Oryctolagus cuniculus MRPL37, Mitochondrial ribosomal protein L37 [G1T120]

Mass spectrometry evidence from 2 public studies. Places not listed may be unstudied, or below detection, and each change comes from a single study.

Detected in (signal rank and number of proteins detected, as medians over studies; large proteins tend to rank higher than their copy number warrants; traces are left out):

• heart left ventricle: #1200 of 4300 (1 study)
• liver: #760 of 1100 (1 study)
• liver (Oryctolagus cuniculus with Rabbit haemorrhagic disease virus): #820 of 1200 (1 study)